Metabolites identified in human 5637 and T24 bladder cancer cells grown under normoxia

Two human bladder cancer cell lines, 5637 and T24, were grown in standard RPMI medium with fetal bovine serum and glucose at normal oxygen, as the reference condition for a study of how hypoxia combined with glucose deprivation reshapes tumour cell metabolism. Small molecules were extracted from the cells with cold 80% methanol and analysed by liquid chromatography–tandem mass spectrometry in positive and negative ion modes. The compounds listed are those whose fragment spectra matched library entries.

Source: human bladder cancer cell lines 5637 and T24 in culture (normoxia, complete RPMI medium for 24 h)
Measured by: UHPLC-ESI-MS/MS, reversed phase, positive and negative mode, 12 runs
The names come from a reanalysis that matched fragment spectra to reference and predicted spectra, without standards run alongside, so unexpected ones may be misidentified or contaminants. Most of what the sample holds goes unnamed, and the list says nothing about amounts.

Adenosine: found in 3 of 12 runs; Kynurenine: found in 3 of 12 runs; 1-Methylnicotinamide: found in 2 of 12 runs; 3-Phenyllactic acid: found in 2 of 12 runs.

The identifications include kynurenine, the first stable product of tryptophan breakdown by IDO1 or TDO, and 1-methylnicotinamide, which nicotinamide N-methyltransferase forms from nicotinamide. The 12 replicates are repeat cultures of two cell lines, each derived from a single patient, not samples from 12 individuals.